## Val-Phe

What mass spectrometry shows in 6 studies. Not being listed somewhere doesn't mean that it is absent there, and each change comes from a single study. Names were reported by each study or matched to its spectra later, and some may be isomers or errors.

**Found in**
- larva (Danio rerio); 1 study
- cultured cells (Eggerthella lenta); 1 study
- cultured cells (Fusobacterium nucleatum); 1 study
- jejunum lumen (Homo sapiens); 1 study
- A549 cells (Homo sapiens); 1 study
- A549 cells (Homo sapiens with Rickettsia parkeri); 1 study
- cecal contents (Mus musculus); 1 study
- cecal contents (Mus musculus with Eggerthella lenta); 1 study
- large intestine contents (Mus musculus); 1 study
- large intestine contents (Mus musculus with Eggerthella lenta); 1 study
- small intestine contents (Mus musculus); 1 study
- small intestine contents (Mus musculus with Eggerthella lenta); 1 study
- small intestine lumen (microbial community with Homo sapiens); 1 study
- stool (microbial community with Homo sapiens); 1 study

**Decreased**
- 48 h vs 6 h of growth in BHI-R medium [anaerobic liquid cultures of Eggerthella lenta (cells and medium)]: 1.9× (n=3)
- 48 h vs 6 h of growth in CHG-R medium [anaerobic liquid cultures of Eggerthella lenta (cells and medium)]: 2.4× (n=3)
- 48 h vs 6 h of growth in Mega-R medium [anaerobic liquid cultures of Eggerthella lenta (cells and medium)]: 1.9× (n=3)
- 48 h vs 6 h of growth in CHG medium [anaerobic liquid cultures of Fusobacterium nucleatum (cells and medium)]: 1.7× (n=3)
- 48 h vs 6 h of growth in Mega medium [anaerobic liquid cultures of Fusobacterium nucleatum (cells and medium)]: 2.2× (n=3)
- ndufs2-/- vs wild type [whole 7-day-old zebrafish larvae]: 2.4× (n=3)